# Escherichia coli Ribosomal-protein-serine acetyltransferase (rimL)

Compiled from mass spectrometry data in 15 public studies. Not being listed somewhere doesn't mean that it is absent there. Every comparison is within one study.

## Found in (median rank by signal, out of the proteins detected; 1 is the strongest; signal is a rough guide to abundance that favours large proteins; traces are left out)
• biofilm: rank 1000 of 2400 (1 study)
• cultured cells: rank 1400 of 2200 (11 studies, middle half 1300 to 1500)
• cultured cells (Escherichia coli with Escherichia virus T7): rank 1800 of 2700 (1 study)

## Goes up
• early stationary phase vs exponential phase [Escherichia coli K-12 DH5α cells grown in M9LB medium]: 1.9x (n=3)
• tolC ybjP double deletion vs wild type, exponential phase [Escherichia coli BW25113 cells grown in Mueller Hinton broth, exponential phase]: 2.5x (n=3)

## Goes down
• hfq deletion vs wild type [Escherichia coli K-12 MG1655 cells grown in Gutnick minimal medium and nitrogen-starved for 24 h]: 1.4x (n=3)
• nitroxoline-resistant mutant M1 vs wild type [Escherichia coli ATCC 25922 grown to early stationary phase in Mueller-Hinton broth]: 1.5x (n=4)
• nitroxoline-resistant mutant M10 vs wild type [Escherichia coli ATCC 25922 grown to early stationary phase in Mueller-Hinton broth]: 2.6x (n=4)
• corramycin (0.125x MIC) vs DMSO [Escherichia coli ATCC 25922 cells grown in LB to early stationary phase]: 2.4x (n=4)